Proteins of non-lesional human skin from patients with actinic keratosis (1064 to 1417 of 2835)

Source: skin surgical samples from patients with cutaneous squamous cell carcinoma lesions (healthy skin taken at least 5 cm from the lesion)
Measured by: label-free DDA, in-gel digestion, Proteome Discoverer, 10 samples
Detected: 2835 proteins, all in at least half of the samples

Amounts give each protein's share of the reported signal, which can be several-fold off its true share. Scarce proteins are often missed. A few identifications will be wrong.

| Symbol | Description | Amount (ppm) |
| --- | --- | --- |
| AWAT2 | Acyl-CoA wax alcohol acyltransferase 2 | 47 |
| MYDGF | Myeloid-derived growth factor | 47 |
| NHERF1 | Na(+)/H(+) exchange regulatory cofactor NHE-RF1 | 47 |
| PMVK | Phosphomevalonate kinase | 47 |
| EIF4G2 | Eukaryotic translation initiation factor 4 gamma 2 | 47 |
| COL6A6 | Collagen alpha-6(VI) chain | 47 |
| DCD | Dermcidin | 47 |
| RAB1A | Ras-related protein Rab-1A | 47 |
| HINT2 | Adenosine 5'-monophosphoramidase HINT2 | 46 |
| IGKV4-1 | Immunoglobulin kappa variable 4-1 | 46 |
| AQP5 | Aquaporin-5 | 46 |
| EIF3M | Eukaryotic translation initiation factor 3 subunit M | 46 |
| COMP | Cartilage oligomeric matrix protein | 46 |
| MARS1 | Methionine--tRNA ligase, cytoplasmic | 46 |
| NUCB1 | Nucleobindin-1 | 46 |
| HTRA1 | Serine protease HTRA1 | 46 |
| PSMB3 | Proteasome subunit beta type-3 | 46 |
| EFTUD2 | 116 kDa U5 small nuclear ribonucleoprotein component | 46 |
| CCDC47 | PAT complex subunit CCDC47 | 46 |
| NID1 | Nidogen-1 | 46 |
| MAOA | Amine oxidase [flavin-containing] A | 46 |
| VAPA | Vesicle-associated membrane protein-associated protein A | 46 |
| RTRAF | RNA transcription, translation and transport factor protein | 45 |
| ACTR1A | Alpha-centractin | 45 |
| ETFDH | Electron transfer flavoprotein-ubiquinone oxidoreductase, mitochondrial | 45 |
| CAPNS1 | Calpain small subunit 1 | 45 |
| GFUS | GDP-L-fucose synthase | 45 |
| ENO2 | Gamma-enolase | 45 |
| NDUFA13 | NADH dehydrogenase [ubiquinone] 1 alpha subcomplex subunit 13 | 45 |
| COPS6 | COP9 signalosome complex subunit 6 | 45 |
| TPM2 | Beta tropomyosin isoform | 45 |
| PTPRC | Receptor-type tyrosine-protein phosphatase C | 45 |
| SEPTIN8 | Septin | 44 |
| LARS1 | Leucyl-tRNA synthetase | 44 |
| RPA1 | Replication protein A 70 kDa DNA-binding subunit | 44 |
| DYNC1I2 | Cytoplasmic dynein 1 intermediate chain 2 | 44 |
| SCRN2 | Secernin-2 | 44 |
| DAD1 | Dolichyl-diphosphooligosaccharide--protein glycosyltransferase subunit DAD1 | 44 |
| NIBAN1 | Protein Niban 1 | 44 |
| SPCS3 | Signal peptidase complex subunit 3 | 44 |
| ACP1 | Low molecular weight phosphotyrosine protein phosphatase | 44 |
| FAR2 | Fatty acyl-CoA reductase 2 | 44 |
| ARPC5L | Actin-related protein 2/3 complex subunit 5-like protein | 44 |
| GPD2 | Glycerol-3-phosphate dehydrogenase, mitochondrial | 44 |
| CALD1 | Caldesmon | 43 |
| S100A11 | Protein S100-A11 | 43 |
| AOX1 | Aldehyde oxidase | 43 |
| ECHDC1 | Ethylmalonyl-CoA decarboxylase | 43 |
| CTSH | Pro-cathepsin H | 43 |
| AARS1 | Alanine--tRNA ligase | 43 |
| IPO5 | Importin-5 | 43 |
| FLII | Protein flightless-1 homolog | 43 |
| PALLD | Palladin | 43 |
| PFKM | ATP-dependent 6-phosphofructokinase, muscle type | 43 |
| SRSF2 | Serine/arginine-rich splicing factor 2 | 42 |
| PDXK | Pyridoxal kinase | 42 |
| SMARCC2 | SWI/SNF complex subunit SMARCC2 | 42 |
| SPTA1 | Spectrin alpha chain, erythrocytic 1 | 42 |
| UCHL5 | Ubiquitin carboxyl-terminal hydrolase isozyme L5 | 42 |
| NID2 | Nidogen-2 | 42 |
| PSMD7 | 26S proteasome non-ATPase regulatory subunit 7 | 42 |
| LCN2 | Neutrophil gelatinase-associated lipocalin | 42 |
| PSMB9 | Proteasome subunit beta | 42 |
| H6PD | GDH/6PGL endoplasmic bifunctional protein | 42 |
| DDX21 | Nucleolar RNA helicase 2 | 42 |
| MVK | Mevalonate kinase | 42 |
| IGHV3-30 | Immunoglobulin heavy variable 3-30 | 42 |
| HLA-DRA | HLA class II histocompatibility antigen, DR alpha chain | 42 |
| CD47 | Leukocyte surface antigen CD47 | 42 |
| DUT | Deoxyuridine 5'-triphosphate nucleotidohydrolase, mitochondrial | 41 |
| EIF4A2 | RNA helicase | 41 |
| MAPRE1 | Microtubule-associated protein RP/EB family member 1 | 41 |
| TWF2 | Twinfilin-2 | 41 |
| ACOX1 | Peroxisomal acyl-coenzyme A oxidase 1 | 41 |
| PSMD14 | 26S proteasome non-ATPase regulatory subunit 14 | 41 |
| MAT2A | S-adenosylmethionine synthase isoform type-2 | 41 |
| EGFR | Epidermal growth factor receptor | 41 |
| SRSF7 | Serine/arginine-rich splicing factor 7 | 41 |
| CAB39 | Calcium-binding protein 39 | 40 |
| JCHAIN | Immunoglobulin J chain | 40 |
| UBR4 | E3 ubiquitin-protein ligase UBR4 | 40 |
| CAD | Multifunctional protein CAD | 40 |
| PPP1R7 | Protein phosphatase 1 regulatory subunit 7 | 40 |
| CPPED1 | Serine/threonine-protein phosphatase CPPED1 | 40 |
| ITGA6 | Integrin alpha-6 | 40 |
| RCC2 | Protein RCC2 | 40 |
| ERH | Enhancer of rudimentary homolog | 40 |
| PSMA2 | Proteasome subunit alpha type-2 | 40 |
| SUGT1 | Protein SGT1 homolog | 40 |
| ACOT9 | Acyl-coenzyme A thioesterase 9, mitochondrial | 40 |
| RPL24 | Large ribosomal subunit protein eL24 | 40 |
| HDAC1 | Histone deacetylase 1 | 39 |
| RDH12 | Retinol dehydrogenase 12 | 39 |
| RANBP1 | Ran-specific GTPase-activating protein | 39 |
| TNS1 | Tensin-1 | 39 |
| CNP | 2',3'-cyclic-nucleotide 3'-phosphodiesterase | 39 |
| TPD52L2 | Tumor protein D54 | 39 |
| GOLGA3 | Golgin subfamily A member 3 | 39 |
| BUB3 | Mitotic checkpoint protein BUB3 | 39 |
| NPC2 | Epididymal secretory protein E1 | 39 |
| SERPINB9 | Serpin B9 | 39 |
| GJA1 | Gap junction alpha-1 protein | 39 |
| C4BPA | C4b-binding protein alpha chain | 39 |
| RETSAT | All-trans-retinol 13,14-reductase | 38 |
| GNPDA1 | Glucosamine-6-phosphate deaminase 1 | 38 |
| KHDRBS1 | KH domain-containing, RNA-binding, signal transduction-associated protein 1 | 38 |
| GBE1 | 1,4-alpha-glucan-branching enzyme | 38 |
| SNRPA | U1 small nuclear ribonucleoprotein A | 38 |
| PECR | Peroxisomal trans-2-enoyl-CoA reductase | 38 |
| HNRNPH3 | Heterogeneous nuclear ribonucleoprotein H3 | 38 |
| SHMT1 | Serine hydroxymethyltransferase, cytosolic | 38 |
| TFRC | Transferrin receptor protein 1 | 38 |
| HNRNPDL | Heterogeneous nuclear ribonucleoprotein D-like | 38 |
| IST1 | IST1 homolog | 38 |
| NCSTN | Nicastrin | 38 |
| FDFT1 | Squalene synthase | 38 |
| MYO18A | Unconventional myosin-XVIIIa | 38 |
| SLC2A1 | Solute carrier family 2, facilitated glucose transporter member 1 | 38 |
| ATP6V0D1 | V-type proton ATPase subunit | 38 |
| HIBADH | 3-hydroxyisobutyrate dehydrogenase, mitochondrial | 38 |
| ADPRS | ADP-ribosylhydrolase ARH3 | 37 |
| SUN2 | SUN domain-containing protein 2 | 37 |
| RBP4 | Retinol-binding protein | 37 |
| MAP1B | Microtubule-associated protein 1B | 37 |
| SRI | Sorcin | 37 |
| SNX2 | Sorting nexin-2 | 37 |
| CD14 | Monocyte differentiation antigen CD14 | 37 |
| TRIM25 | E3 ubiquitin/ISG15 ligase TRIM25 | 37 |
| DMKN | Dermokine | 37 |
| SCFD1 | Sec1 family domain-containing protein 1 | 37 |
| ERO1A | ERO1-like protein alpha | 37 |
| ABHD14A-ACY1 | N-acyl-L-amino-acid amidohydrolase | 37 |
| EIF3D | Eukaryotic translation initiation factor 3 subunit D | 37 |
| ACAD8 | Isobutyryl-CoA dehydrogenase, mitochondrial | 37 |
| DSC2 | Desmocollin-2 | 37 |
| SNX6 | Sorting nexin-6 | 37 |
| RECQL | ATP-dependent DNA helicase Q1 | 37 |
| SRP68 | Signal recognition particle subunit SRP68 | 37 |
| RRAS | Ras-related protein R-Ras | 37 |
| DPT | Dermatopontin | 37 |
| FDXR | NADPH:adrenodoxin oxidoreductase, mitochondrial | 36 |
| CTSV | Cathepsin L2 | 36 |
| EIF6 | Eukaryotic translation initiation factor 6 | 36 |
| RAB18 | Ras-related protein Rab-18 | 36 |
| STRAP | Serine-threonine kinase receptor-associated protein | 36 |
| VWA5A | von Willebrand factor A domain-containing protein 5A | 36 |
| C1S | Complement C1s subcomponent | 36 |
| IGHV3-43D | Immunoglobulin heavy variable 3-43D | 36 |
| C8A | Complement component C8 alpha chain | 36 |
| GGH | Gamma-glutamyl hydrolase | 35 |
| AGL | Glycogen debranching enzyme | 35 |
| PPP4C | Serine/threonine-protein phosphatase 4 catalytic subunit | 35 |
| PTPN6 | Tyrosine-protein phosphatase non-receptor type 6 | 35 |
| AK1 | Adenylate kinase isoenzyme 1 | 35 |
| NAP1L1 | Nucleosome assembly protein 1-like 1 | 35 |
| TPP2 | Tripeptidyl-peptidase 2 | 35 |
| NAXE | NAD(P)H-hydrate epimerase | 35 |
| SNX1 | Sorting nexin-1 | 35 |
| SNU13 | NHP2-like protein 1 | 35 |
| NDUFA8 | NADH dehydrogenase [ubiquinone] 1 alpha subcomplex subunit 8 | 35 |
| DIS3 | Exosome complex exonuclease RRP44 | 35 |
| U2AF2 | Splicing factor U2AF 65 kDa subunit | 35 |
| CPVL | Probable serine carboxypeptidase CPVL | 35 |
| PDLIM5 | PDZ and LIM domain protein 5 | 35 |
| RSL1D1 | Ribosomal L1 domain-containing protein 1 | 35 |
| MLEC | Malectin | 35 |
| ERMP1 | Endoplasmic reticulum metallopeptidase 1 | 35 |
| C11orf54 | Ester hydrolase C11orf54 | 34 |
| SKIC3 | Superkiller complex protein 3 | 34 |
| RANGAP1 | Ran GTPase-activating protein 1 | 34 |
| PCNA | Proliferating cell nuclear antigen | 34 |
| CD207 | C-type lectin domain family 4 member K | 34 |
| EXOC2 | Exocyst complex component 2 | 34 |
| PSMB8 | Proteasome subunit beta type-8 | 34 |
| DNM2 | Dynamin-2 | 34 |
| DNAJB1 | DnaJ homolog subfamily B member 1 | 34 |
| PLP2 | Proteolipid protein 2 | 34 |
| RNASE7 | Ribonuclease 7 | 34 |
| DIAPH1 | Protein diaphanous homolog 1 | 34 |
| DBT | Lipoamide acyltransferase component of branched-chain alpha-keto acid dehydrogenase complex, mitochondrial | 34 |
| MYL9 | Myosin regulatory light polypeptide 9 | 34 |
| CIRBP | Cold-inducible RNA-binding protein | 34 |
| PCMT1 | Protein-L-isoaspartate(D-aspartate) O-methyltransferase | 34 |
| ITGAV | Integrin alpha-V | 33 |
| ANK1 | Ankyrin-1 | 33 |
| MAOB | Amine oxidase [flavin-containing] B | 33 |
| SOAT1 | Sterol O-acyltransferase 1 | 33 |
| RPS27 | Small ribosomal subunit protein eS27 | 33 |
| SRRT | Serrate RNA effector molecule homolog | 33 |
| CLIC3 | Chloride intracellular channel protein 3 | 33 |
| DNPEP | Aspartyl aminopeptidase | 33 |
| PEA15 | Astrocytic phosphoprotein PEA-15 | 33 |
| TAX1BP3 | Tax1-binding protein 3 | 33 |
| USP7 | Ubiquitin carboxyl-terminal hydrolase 7 | 33 |
| SORBS2 | Sorbin and SH3 domain-containing protein 2 | 33 |
| LYPLAL1 | Lysophospholipase-like protein 1 | 33 |
| PPP1CA | Serine/threonine-protein phosphatase PP1-alpha catalytic subunit | 33 |
| UBA2 | SUMO-activating enzyme subunit 2 | 33 |
| UBE2I | SUMO-conjugating enzyme UBC9 | 33 |
| ADSL | Adenylosuccinate lyase | 33 |
| HMGCL | Hydroxymethylglutaryl-CoA lyase, mitochondrial | 33 |
| FUCA1 | Tissue alpha-L-fucosidase | 33 |
| VCAN | Versican core protein | 33 |
| AP2B1 | AP-2 complex subunit beta | 33 |
| OCIAD1 | OCIA domain-containing protein 1 | 33 |
| AP2A2 | AP-2 complex subunit alpha-2 | 32 |
| OPA1 | Dynamin-like GTPase OPA1, mitochondrial | 32 |
| LYPLA1 | Acyl-protein thioesterase 1 | 32 |
| TFG | Protein TFG | 32 |
| TOMM70 | Mitochondrial import receptor subunit TOM70 | 32 |
| ACOX2 | Peroxisomal acyl-coenzyme A oxidase 2 | 32 |
| ME2 | NAD-dependent malic enzyme, mitochondrial | 32 |
| ARF5 | ADP-ribosylation factor 5 | 32 |
| DIABLO | Diablo IAP-binding mitochondrial protein | 32 |
| CPT2 | Carnitine O-palmitoyltransferase 2, mitochondrial | 32 |
| HK2 | Hexokinase | 32 |
| IGHV4-34 | Immunoglobulin heavy variable 4-34 | 32 |
| IGLV1-51 | Immunoglobulin lambda variable 1-51 | 32 |
| CYBA | Cytochrome b-245 light chain | 32 |
| BANF1 | Barrier-to-autointegration factor | 32 |
| MAGOHB | Protein mago nashi homolog 2 | 32 |
| ABCE1 | ATP-binding cassette sub-family E member 1 | 31 |
| UFL1 | E3 UFM1-protein ligase 1 | 31 |
| NME1 | Nucleoside diphosphate kinase A | 31 |
| NUDC | Nuclear migration protein nudC | 31 |
| SERPINA12 | Serpin A12 | 31 |
| CALU | Calumenin | 31 |
| OLFML3 | Olfactomedin-like protein 3 | 31 |
| EIF4E | Eukaryotic translation initiation factor 4E | 31 |
| CD74 | HLA class II histocompatibility antigen gamma chain | 31 |
| RAB5C | Ras-related protein Rab-5C | 31 |
| PLIN2 | Perilipin-2 | 31 |
| PEX3 | Peroxisomal biogenesis factor 3 | 31 |
| TRAP1 | Heat shock protein 75 kDa, mitochondrial | 30 |
| FAM162A | Protein FAM162A | 30 |
| LRBA | Lipopolysaccharide-responsive and beige-like anchor protein | 30 |
| MCM6 | DNA replication licensing factor MCM6 | 30 |
| LAMA5 | Laminin subunit alpha-5 | 30 |
| MYO6 | Unconventional myosin-6 | 30 |
| ASAH1 | Acid ceramidase | 30 |
| MYO1B | Unconventional myosin-Ib | 30 |
| NAA15 | N-alpha-acetyltransferase 15, NatA auxiliary subunit | 30 |
| EFHD2 | EF-hand domain-containing protein D2 | 30 |
| MT-CO1 | Cytochrome c oxidase subunit 1 | 30 |
| UQCRB | Cytochrome b-c1 complex subunit 7 | 30 |
| NOP58 | Nucleolar protein 58 | 30 |
| RTCA | RNA 3'-terminal phosphate cyclase | 30 |
| RCN1 | Reticulocalbin-1 | 30 |
| RPLP1 | Large ribosomal subunit protein P1 | 30 |
| RPS6KA3 | Non-specific serine/threonine protein kinase | 30 |
| PPME1 | Protein phosphatase methylesterase 1 | 30 |
| PSAP | Prosaposin | 30 |
| IGHA2 | Immunoglobulin heavy constant alpha 2 | 30 |
| ARF6 | ADP-ribosylation factor 6 | 29 |
| NIT2 | Omega-amidase NIT2 | 29 |
| RPS15A | 40S ribosomal protein S15a | 29 |
| HSPA4L | Heat shock 70 kDa protein 4L | 29 |
| F5H5P2 | 2-oxoisovalerate dehydrogenase subunit alpha | 29 |
| CHCHD3 | MICOS complex subunit MIC19 | 29 |
| RPRD1B | Regulation of nuclear pre-mRNA domain-containing protein 1B | 29 |
| SH3BGRL3 | SH3 domain-binding glutamic acid-rich-like protein 3 | 29 |
| MTPN | Myotrophin | 29 |
| SBDS | Ribosome maturation protein SBDS | 29 |
| CBR3 | Carbonyl reductase [NADPH] 3 | 29 |
| IGHV3-74 | Immunoglobulin heavy variable 3-74 | 29 |
| GALK1 | Galactokinase | 29 |
| COPS5 | COP9 signalosome complex subunit 5 | 29 |
| SSRP1 | FACT complex subunit SSRP1 | 29 |
| SRM | Spermidine synthase | 29 |
| ABHD5 | 1-acylglycerol-3-phosphate O-acyltransferase ABHD5 | 29 |
| CFI | Complement factor I | 29 |
| RALA | Ras-related protein Ral-A | 29 |
| GLG1 | Golgi apparatus protein 1 | 29 |
| CPNE1 | Copine-1 | 29 |
| HNMT | Histamine N-methyltransferase | 29 |
| MFGE8 | Lactadherin | 29 |
| CPOX | Oxygen-dependent coproporphyrinogen-III oxidase, mitochondrial | 29 |
| PRMT5 | Protein arginine N-methyltransferase 5 | 29 |
| NOMO2 | BOS complex subunit NOMO2 | 29 |
| RAC2 | Ras-related C3 botulinum toxin substrate 2 | 29 |
| VPS4B | Vacuolar protein sorting-associated protein 4B | 29 |
| IGHV3-7 | Immunoglobulin heavy variable 3-7 | 29 |
| IGLV3-21 | Immunoglobulin lambda variable 3-21 | 28 |
| EIF4H | Eukaryotic translation initiation factor 4H | 28 |
| ASPN | Asporin | 28 |
| ADD3 | Gamma-adducin | 28 |
| CTBP1 | C-terminal-binding protein 1 | 28 |
| MAPK3 | Mitogen-activated protein kinase | 28 |
| ATP6V1H | V-type proton ATPase subunit H | 28 |
| ANG | Angiogenin | 28 |
| CKAP5 | Cytoskeleton-associated protein 5 | 28 |
| TMX1 | Thioredoxin-related transmembrane protein 1 | 28 |
| CTSA | Lysosomal protective protein | 28 |
| IPO7 | Importin-7 | 28 |
| FAM83H | Protein FAM83H | 28 |
| TOR1AIP1 | Torsin-1A-interacting protein 1 | 28 |
| PAFAH1B3 | Platelet-activating factor acetylhydrolase IB subunit alpha1 | 28 |
| NDUFA5 | NADH dehydrogenase [ubiquinone] 1 alpha subcomplex subunit 5 | 28 |
| TOM1 | Target of Myb1 membrane trafficking protein | 28 |
| ARL1 | ADP-ribosylation factor-like protein 1 | 28 |
| PPIF | Peptidyl-prolyl cis-trans isomerase F, mitochondrial | 28 |
| FAH | Fumarylacetoacetase | 27 |
| GLUL | Glutamine synthetase | 27 |
| LPCAT2 | Lysophosphatidylcholine acyltransferase 2 | 27 |
| SYNE2 | Nesprin-2 | 27 |
| SLC25A4 | ADP/ATP translocase 1 | 27 |
| PDCD6 | HCG1985580, isoform CRA_c | 27 |
| ACSBG1 | Long-chain-fatty-acid--CoA ligase ACSBG1 | 27 |
| RBBP4 | Histone-binding protein RBBP4 | 27 |
| STT3B | Dolichyl-diphosphooligosaccharide--protein glycosyltransferase subunit STT3B | 27 |
| ARL3 | ADP-ribosylation factor-like protein 3 | 27 |
| MOB1B | MOB kinase activator 1B | 27 |
| TXNDC17 | Thioredoxin domain-containing protein 17 | 27 |
| CPM | Carboxypeptidase M | 27 |
| F11R | Junctional adhesion molecule A | 27 |
| TNPO1 | Transportin-1 | 27 |
| AFG3L2 | Mitochondrial inner membrane m-AAA protease component AFG3L2 | 27 |
| MPO | Myeloperoxidase | 27 |
| RER1 | Protein RER1 | 27 |
| CTSZ | Cathepsin Z | 27 |
| PPP2R2A | Serine/threonine-protein phosphatase 2A 55 kDa regulatory subunit B alpha isoform | 27 |
| HSDL2 | Hydroxysteroid dehydrogenase-like protein 2 | 27 |
| UCHL3 | Ubiquitin carboxyl-terminal hydrolase isozyme L3 | 27 |
| TMEM205 | Transmembrane protein 205 | 27 |
| TGM1 | Protein-glutamine gamma-glutamyltransferase K | 27 |
| CLIP1 | CAP-Gly domain-containing linker protein 1 | 27 |
| PPP1CB | Serine/threonine-protein phosphatase PP1-beta catalytic subunit | 26 |
| KRT13 | Keratin, type I cytoskeletal 13 | 26 |
| DCPS | m7GpppX diphosphatase | 26 |
| NDUFB9 | NADH dehydrogenase [ubiquinone] 1 beta subcomplex subunit 9 | 26 |
| PSME3 | Proteasome activator complex subunit 3 | 26 |
| RDH14 | Retinol dehydrogenase 14 | 26 |
| SLC25A13 | Electrogenic aspartate/glutamate antiporter SLC25A13, mitochondrial | 26 |
| H2AC21 | Histone H2A type 2-B | 26 |
| ACP3 | Prostatic acid phosphatase | 26 |
| MPDU1 | Mannose-P-dolichol utilization defect 1 protein | 26 |
| GLRX | Glutaredoxin-1 | 26 |
| SF3A3 | Splicing factor 3A subunit 3 | 26 |
| OPLAH | 5-oxoprolinase | 26 |
| EIF3F | Eukaryotic translation initiation factor 3 subunit F | 26 |
| ERLIN2 | Erlin-2 | 26 |
| UBA6 | Ubiquitin-like modifier-activating enzyme 6 | 26 |
| TUBB6 | Tubulin beta-6 chain | 26 |
| NDUFS3 | NADH dehydrogenase [ubiquinone] iron-sulfur protein 3, mitochondrial | 26 |
| LSS | Lanosterol synthase | 26 |
| YBX1 | Y-box-binding protein 1 | 25 |
| RPS24 | 40S ribosomal protein S24 | 25 |
| DSG2 | Desmoglein-2 | 25 |
| DHRS1 | Dehydrogenase/reductase SDR family member 1 | 25 |
| WASF2 | Actin-binding protein WASF2 | 25 |
| HM13 | Signal peptide peptidase | 25 |
| ENDOD1 | Endonuclease domain-containing 1 protein | 25 |
| GPS1 | COP9 signalosome complex subunit 1 | 25 |
| PCOLCE | Procollagen C-endopeptidase enhancer 1 | 25 |